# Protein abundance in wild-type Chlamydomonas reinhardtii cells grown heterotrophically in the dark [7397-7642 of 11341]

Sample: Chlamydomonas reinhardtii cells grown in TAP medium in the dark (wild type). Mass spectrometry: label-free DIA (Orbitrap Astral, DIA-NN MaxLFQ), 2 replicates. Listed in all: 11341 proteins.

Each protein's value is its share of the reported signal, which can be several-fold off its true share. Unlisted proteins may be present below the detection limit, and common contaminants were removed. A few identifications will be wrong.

symbol	name	amount (ppm)
Cre02.g095072_4532.1.p		2.9
CHLRE_17g706050v5	SRCR domain-containing protein	2.9
CHLRE_10g454300v5	U-box domain-containing protein	2.9
CHLRE_06g257700v5	Uncharacterized protein	2.9
CHLRE_17g715100v5	GLTSCR protein conserved domain-containing protein	2.9
CHLRE_17g709400v5	Vacuolar sorting protein 39/Transforming growth factor beta receptor-associated zinc finger domain-containing protein	2.9
CHLRE_09g392171v5	Glycosyltransferase 61 catalytic domain-containing protein	2.9
CHLRE_09g399289v5	BTB domain-containing protein	2.9
CHLRE_12g493000v5	Cation/H+ exchanger transmembrane domain-containing protein	2.9
CHLRE_03g193900v5	HMG box domain-containing protein	2.9
CHLRE_03g210961v5	Uncharacterized protein	2.9
CHLRE_10g458000v5	Sulfotransferase	2.9
CHLRE_07g326150v5	C3H1-type domain-containing protein	2.9
CHLRE_08g379800v5	EGF-like domain-containing protein	2.9
CHLRE_09g388245v5	Essential protein Yae1 N-terminal domain-containing protein	2.9
CHLRE_06g262650v5	RAP domain-containing protein	2.9
CHLRE_02g100450v5	Guanylate cyclase domain-containing protein	2.9
CHLRE_17g721750v5	EGF-like domain-containing protein	2.9
CHLRE_02g076550v5	Uncharacterized protein	2.9
CHLRE_06g291200v5	Chromatin modification-related protein MEAF6	2.9
Cre15.g801852_4532.1.p		2.9
CHLRE_17g723950v5	Uncharacterized protein	2.9
CHLRE_14g627950v5	3-oxo-5-alpha-steroid 4-dehydrogenase C-terminal domain-containing protein	2.9
CHLRE_05g240900v5	Kringle domain-containing protein	2.9
CHLRE_16g653050v5	tRNA/rRNA methyltransferase SpoU type domain-containing protein	2.9
CHLRE_11g476500v5	Rieske domain-containing protein	2.9
CHLRE_03g146207v5	Calcineurin-like phosphoesterase domain-containing protein	2.9
CHLRE_14g623403v5	Uncharacterized protein	2.9
CHLRE_17g698233v5	SBP-type domain-containing protein	2.9
CHLRE_07g314050v5	Polycystin cation channel PKD1/PKD2 domain-containing protein	2.9
CHLRE_13g568450v5	Kinesin motor domain-containing protein	2.9
CHLRE_11g480100v5	Uncharacterized protein	2.9
CHLRE_06g290300v5	Uncharacterized protein	2.9
CHLRE_01g014850v5	Defective in cullin neddylation protein	2.9
CHLRE_07g353000v5	Protein kinase domain-containing protein	2.9
CHLRE_16g652400v5	EF-hand domain-containing protein	2.9
CHLRE_10g442350v5	Uncharacterized protein	2.9
CHLRE_14g632847v5	EGF-like domain-containing protein	2.9
CHLRE_06g300300v5	Peptidase S1 domain-containing protein	2.9
CHLRE_14g611250v5	DM10 domain-containing protein	2.9
CHLRE_10g427050v5	Uncharacterized protein	2.9
CHLRE_01g048650v5	Protein kinase domain-containing protein	2.9
CHLRE_15g634750v5	Uncharacterized protein	2.9
CHLRE_06g265602v5	Uncharacterized protein	2.9
Cre16.g801988_4532.1.p		2.9
CHLRE_01g051350v5	Uncharacterized protein	2.9
CHLRE_07g327250v5	Endonuclease/exonuclease/phosphatase domain-containing protein	2.9
CHLRE_09g400312v5	Uncharacterized protein	2.9
CHLRE_12g511640v5	Uncharacterized protein	2.9
Cre16.g801871_4532.1.p		2.9
CHLRE_07g333400v5	Peptidase M11 gametolysin domain-containing protein	2.9
CHLRE_01g063632v5	DNA-(apurinic or apyrimidinic site) lyase	2.9
CHLRE_02g100800v5	Uncharacterized protein	2.9
CHLRE_17g723850v5	Seipin	2.9
CHLRE_01g051050v5	EF-hand domain-containing protein	2.9
CHLRE_13g605700v5	Uncharacterized protein	2.9
CHLRE_03g189850v5	FHA domain-containing protein	2.9
CHLRE_17g724750v5	EF-hand domain-containing protein	2.9
CHLRE_06g302200v5	EF-hand domain-containing protein	2.9
CHLRE_17g709550v5	Jumonji domain-containing protein	2.9
CHLRE_01g048250v5	Spindle assembly abnormal protein 6 N-terminal domain-containing protein	2.9
CHLRE_07g342050v5	Uncharacterized protein	2.9
CHLRE_03g144747v5	Uncharacterized protein	2.9
CHLRE_03g163350v5	2-dehydropantoate 2-reductase	2.9
CHLRE_06g270800v5	Uncharacterized protein	2.9
CHLRE_16g681014v5	SET domain-containing protein	2.9
CHLRE_10g455750v5	Helicase ATP-binding domain-containing protein	2.8
CHLRE_01g040250v5	J domain-containing protein	2.8
CHLRE_17g729650v5	Calcineurin-like phosphoesterase domain-containing protein	2.8
CHLRE_16g660100v5	FHA domain-containing protein	2.8
CHLRE_01g008051v5	Uncharacterized protein	2.8
CHLRE_10g441900v5	Translin-associated factor X-interacting protein 1 N-terminal domain-containing protein	2.8
CHLRE_16g678650v5	Uncharacterized protein	2.8
CHLRE_01g048900v5	Bromo domain-containing protein	2.8
CHLRE_17g718050v5	Uncharacterized protein	2.8
CHLRE_01g039600v5	Uncharacterized protein	2.8
CHLRE_03g152650v5	Uncharacterized protein	2.8
CHLRE_07g352750v5	Magnesium transporter	2.8
CHLRE_02g142306v5	PHD-type domain-containing protein	2.8
CHLRE_15g643750v5	Uncharacterized protein	2.8
CHLRE_09g388986v5	G-patch domain-containing protein	2.8
CHLRE_17g746347v5	Uracil-DNA glycosylase	2.8
CHLRE_17g728700v5	mitogen-activated protein kinase kinase kinase	2.8
CHLRE_03g155550v5	Uncharacterized protein	2.8
CHLRE_01g045903v5	diacylglycerol O-acyltransferase	2.8
CHLRE_16g693750v5	Uncharacterized protein	2.8
CHLRE_08g383400v5	SRCR domain-containing protein	2.8
CHLRE_02g085000v5	Uncharacterized protein	2.8
CHLRE_04g225950v5	Bromo domain-containing protein	2.8
CHLRE_12g558550v5	AB hydrolase-1 domain-containing protein	2.8
CHLRE_11g476950v5	Adhesin domain-containing protein	2.8
CHLRE_09g390578v5	Ion transport domain-containing protein	2.8
CHLRE_02g106200v5	Sugar phosphate transporter domain-containing protein	2.8
CHLRE_02g095000v5	phospholipase A2	2.8
CHLRE_13g592250v5	Uncharacterized protein	2.8
CHLRE_02g088050v5	Uncharacterized protein	2.8
CHLRE_08g361050v5	cyclic pyranopterin monophosphate synthase	2.8
CHLRE_06g278257v5	Uncharacterized protein	2.8
CHLRE_09g398550v5	AAA+ ATPase domain-containing protein	2.8
CHLRE_16g664150v5	Phosphodiesterase	2.8
CHLRE_17g730600v5	Endoglucanase	2.8
CHLRE_13g583100v5	3-deoxy-D-manno-octulosonic-acid transferase N-terminal domain-containing protein	2.8
CHLRE_03g160900v5	Protein kinase domain-containing protein	2.8
CHLRE_12g498350v5	Suppressor of white apricot N-terminal domain-containing protein	2.8
CHLRE_06g248950v5	ubiquitinyl hydrolase 1	2.8
CHLRE_06g301550v5	Major facilitator superfamily (MFS) profile domain-containing protein	2.8
CHLRE_02g101300v5	BTB domain-containing protein	2.8
CHLRE_16g678773v5	3-beta hydroxysteroid dehydrogenase/isomerase domain-containing protein	2.8
CHLRE_03g148350v5	Uncharacterized protein	2.8
CHLRE_07g342000v5	protein-L-isoaspartate(D-aspartate) O-methyltransferase	2.8
CHLRE_04g225850v5	Uncharacterized protein	2.8
CHLRE_13g606000v5	Tr-type G domain-containing protein	2.8
CHLRE_12g495950v5	Uncharacterized protein	2.8
CHLRE_01g027700v5	Uncharacterized protein	2.8
CHLRE_06g293000v5	DNA primase large subunit C-terminal domain-containing protein	2.8
CHLRE_06g291350v5	Uncharacterized protein	2.8
CHLRE_05g235800v5	Testis-expressed sequence 9 protein	2.8
CHLRE_12g555850v5	Uncharacterized protein	2.7
CHLRE_06g262400v5	Patatin	2.7
CHLRE_10g418200v5	Uncharacterized protein	2.7
CHLRE_16g678997v5	Glycosyltransferase	2.7
CHLRE_02g075350v5	non-specific serine/threonine protein kinase	2.7
CHLRE_03g208049v5	CBS domain-containing protein	2.7
CHLRE_10g434800v5	Uncharacterized protein	2.7
CHLRE_02g105050v5	Uncharacterized protein	2.7
CHLRE_01g031700v5	Methyltransferase FkbM domain-containing protein	2.7
CHLRE_09g405950v5	Uncharacterized protein	2.7
CHLRE_05g230950v5	Uncharacterized protein	2.7
CHLRE_16g657450v5	Calcineurin-like phosphoesterase domain-containing protein	2.7
CHLRE_02g144300v5	Sugar phosphate transporter domain-containing protein	2.7
CHLRE_16g667150v5	Uncharacterized protein	2.7
CHLRE_17g711900v5	Sulfotransferase	2.7
CHLRE_13g574900v5	1,3-beta-glucan synthase	2.7
CHLRE_17g742600v5	F-box domain-containing protein	2.7
CHLRE_06g265950v5	AAA+ ATPase domain-containing protein	2.7
CHLRE_10g461400v5	Rab-GAP TBC domain-containing protein	2.7
CHLRE_11g475750v5	Haem-binding uptake Tiki superfamily ChaN domain-containing protein	2.7
CHLRE_16g694703v5	Peptidase S26 domain-containing protein	2.7
CHLRE_13g581150v5	N-acetyltransferase domain-containing protein	2.7
CHLRE_06g256000v5	Uncharacterized protein	2.7
CHLRE_06g278258v5	Uncharacterized protein	2.7
CHLRE_10g452250v5	Pherophorin domain-containing protein	2.7
CHLRE_01g012200v5	BTB domain-containing protein	2.7
CHLRE_10g440700v5	CREG-like beta-barrel domain-containing protein	2.7
CHLRE_07g316900v5	Uncharacterized protein	2.7
CHLRE_07g345900v5	Uncharacterized protein	2.7
CHLRE_11g467671v5	Uncharacterized protein	2.7
CHLRE_02g143587v5	Uncharacterized protein	2.7
CHLRE_13g575950v5	Protein HIRA	2.7
CHLRE_09g389578v5	PsbP C-terminal domain-containing protein	2.7
CHLRE_10g463900v5	Uncharacterized protein	2.7
CHLRE_06g306050v5	Protein kinase domain-containing protein	2.7
CHLRE_13g569600v5	ABM domain-containing protein	2.7
CHLRE_03g173500v5	Uncharacterized protein	2.7
CHLRE_04g222800v5	LciD	2.7
CHLRE_10g459700v5	Uncharacterized protein	2.7
CHLRE_02g081300v5	Nudix hydrolase domain-containing protein	2.7
CHLRE_03g205300v5	3'-5' exonuclease domain-containing protein	2.7
CHLRE_10g435650v5	Major facilitator superfamily (MFS) profile domain-containing protein	2.7
CHLRE_14g619800v5	Uncharacterized protein	2.7
CHLRE_04g211700v5	BTB domain-containing protein	2.7
CHLRE_12g510750v5	Uncharacterized protein	2.7
CHLRE_12g556650v5	Anaphase-promoting complex subunit 4	2.7
CHLRE_09g389615v5	Mac1	2.7
CHLRE_02g093700v5	Cation-transporting ATPase	2.7
CHLRE_01g040850v5	EF-hand domain-containing protein	2.7
CHLRE_07g351350v5	Uncharacterized protein	2.7
CHLRE_01g028150v5	Complex 1 LYR protein domain-containing protein	2.7
CHLRE_06g309500v5	Tbc2 translation factor, chloroplastic	2.7
CHLRE_13g576250v5	Transcription factor IIIC subunit 5 HTH domain-containing protein	2.6
Cre01.g006050_4532.1.p		2.6
CHLRE_07g344300v5	Uncharacterized protein	2.6
CHLRE_01g041450v5	PPM-type phosphatase domain-containing protein	2.6
CHLRE_03g143847v5	Uncharacterized protein	2.6
CHLRE_01g031500v5	Laccase	2.6
CHLRE_03g163250v5	Uncharacterized protein	2.6
CHLRE_16g691353v5	Uncharacterized protein	2.6
CHLRE_17g731450v5	Uncharacterized protein	2.6
CHLRE_16g650450v5	Uncharacterized protein	2.6
CHLRE_06g269250v5	Methyltransferase FkbM domain-containing protein	2.6
CHLRE_05g245451v5	Peptidase S54 rhomboid domain-containing protein	2.6
CHLRE_10g455250v5	Uncharacterized protein	2.6
CHLRE_07g355900v5	Uncharacterized protein	2.6
CHLRE_12g484300v5	Uncharacterized protein	2.6
CHLRE_14g614151v5	PHD-type domain-containing protein	2.6
CHLRE_12g521650v5	Serine aminopeptidase S33 domain-containing protein	2.6
CHLRE_09g402441v5	Uncharacterized protein	2.6
CHLRE_02g078000v5	SGNH hydrolase-type esterase domain-containing protein	2.6
CHLRE_16g679700v5	Uncharacterized protein	2.6
CHLRE_07g354800v5	RNase III domain-containing protein	2.6
CHLRE_12g489300v5	EGF-like domain-containing protein	2.6
CHLRE_05g235500v5	Kinesin motor domain-containing protein	2.6
CHLRE_10g433750v5	polynucleotide adenylyltransferase	2.6
CHLRE_03g145387v5	Flagellar associated protein	2.6
CHLRE_13g604800v5	Uncharacterized protein	2.6
CHLRE_10g443000v5	Uncharacterized protein	2.6
CHLRE_03g145087v5	Uncharacterized protein	2.6
CHLRE_09g405150v5	Pseudouridine synthase I TruA alpha/beta domain-containing protein	2.6
CHLRE_02g118650v5	Uncharacterized protein	2.6
CHLRE_14g611750v5	Uncharacterized protein	2.6
CHLRE_01g030650v5	Photolyase/cryptochrome alpha/beta domain-containing protein	2.6
Cre04.g800472_4532.1.p		2.6
CHLRE_12g486600v5	Uncharacterized protein	2.6
CHLRE_17g708050v5	Serine-threonine/tyrosine-protein kinase catalytic domain-containing protein	2.6
CHLRE_07g330900v5	Endonuclease/exonuclease/phosphatase domain-containing protein	2.6
CHLRE_06g311100v5	Uncharacterized protein	2.6
CHLRE_14g616650v5	Uncharacterized protein	2.6
CHLRE_01g015050v5	CID domain-containing protein	2.6
CHLRE_02g103500v5	Uncharacterized protein	2.6
CHLRE_03g202250v5	DNA polymerase delta subunit 3	2.6
CHLRE_07g332750v5	Uncharacterized protein	2.6
CHLRE_03g192201v5	Pherophorin domain-containing protein	2.6
Cre13.g801514_4532.1.p		2.6
CHLRE_12g521250v5	Protein phosphatase methylesterase 1	2.6
BLD10	Basal body protein 10	2.6
CHLRE_09g400664v5	Uncharacterized protein	2.6
CHLRE_11g478184v5	beta-mannosidase	2.6
CHLRE_03g163200v5	NF-X1-type domain-containing protein	2.6
CHLRE_10g458600v5	Uncharacterized protein	2.6
CHLRE_17g719522v5	Rhodanese domain-containing protein	2.6
CHLRE_18g748947v5	Sugar phosphate transporter domain-containing protein	2.6
CHLRE_11g467737v5	Uncharacterized protein	2.6
CHLRE_03g172750v5	phytol kinase	2.6
CHLRE_07g352600v5	SET domain-containing protein	2.6
CHLRE_18g749047v5	O-fucosyltransferase family protein	2.6
CHLRE_02g144350v5	Small rab-related GTPase	2.6
CHLRE_03g145407v5	C3H1-type domain-containing protein	2.6
CHLRE_06g281400v5	Cation/H+ exchanger transmembrane domain-containing protein	2.6
CHLRE_12g504100v5	Prolyl 4-hydroxylase alpha subunit domain-containing protein	2.5
CHLRE_06g283600v5	Uncharacterized protein	2.5
CHLRE_08g361200v5	Uncharacterized protein	2.5
CHLRE_08g363750v5	EF-hand domain-containing protein	2.5
CHLRE_04g217200v5	RING-type domain-containing protein	2.5
CHLRE_16g691200v5	Uncharacterized protein	2.5
CHLRE_09g404450v5	Mitochondrial carrier protein	2.5
CHLRE_01g011350v5	Transcription initiation factor TFIID subunit 11	2.5
CHLRE_01g044100v5	Beta-amylase	2.5
CHLRE_12g515050v5	Uncharacterized protein	2.5
CHLRE_03g177750v5	Protein DETOXIFICATION	2.5
CHLRE_10g458700v5	Uncharacterized protein	2.5
Cre08.g358250_4532.1.p		2.5
CHLRE_11g467539v5	Uncharacterized protein	2.5
CHLRE_08g374700v5	Cilia- and flagella-associated protein 43	2.5
CHLRE_08g380400v5	HORMA domain-containing protein	2.5
CHLRE_13g570700v5	Chitinase	2.5
CHLRE_07g337250v5	phytol kinase	2.5